== PLEOSDRAFT_1053977 (Ribosomal_S17_N domain-containing protein), Pleurotus ostreatus [A0A067P4P1] ==

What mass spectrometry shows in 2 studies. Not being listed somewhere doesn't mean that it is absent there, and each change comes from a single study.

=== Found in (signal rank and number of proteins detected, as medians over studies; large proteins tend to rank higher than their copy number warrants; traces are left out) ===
- cultured cells; no. 130 of 3500 (2 studies, 110 to 140)

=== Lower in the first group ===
- Pleurotus ostreatus mycelium grown in submerged culture; xylose only vs glucose only as carbon source: 2.4-fold (n=2)
- Pleurotus ostreatus mycelium grown in submerged culture; 30% glucose/70% xylose vs glucose only as carbon source: 1.9-fold (n=2)